Dmel\CG10550, Uncharacterized protein, isoform B in Drosophila melanogaster

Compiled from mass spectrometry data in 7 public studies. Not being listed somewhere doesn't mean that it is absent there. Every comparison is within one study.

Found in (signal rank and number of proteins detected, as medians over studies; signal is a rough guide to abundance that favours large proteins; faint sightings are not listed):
- head	#820 of 5100 (2 studies, 700 to 940)
- larva	#1000 of 5100 (2 studies, 420 to 1600)
- prepupa	#1300 of 6900 (1 study)
- whole body	#1100 of 4300 (2 studies, 1000 to 1300)
- testis	#3800 of 5700 (1 study)

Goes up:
- P. entomophila infection (6 h) vs uninfected, in dissected guts of adult male Drosophila melanogaster: 1.8x (n=5)
- P. entomophila infection (16 h) vs uninfected, in dissected guts of adult male Drosophila melanogaster: 2x (n=5)
- P. entomophila infection (16 h) vs uninfected, in dissected guts of adult female Drosophila melanogaster: 2.9x (n=5)
- heterozygous dilp1 mutation vs mtDNA mutator alone, in whole third instar Drosophila melanogaster larvae: 1.5x (n=4)
- heterozygous tim14 mutation vs mtDNA mutator alone, in whole third instar Drosophila melanogaster larvae: 1.9x (n=4)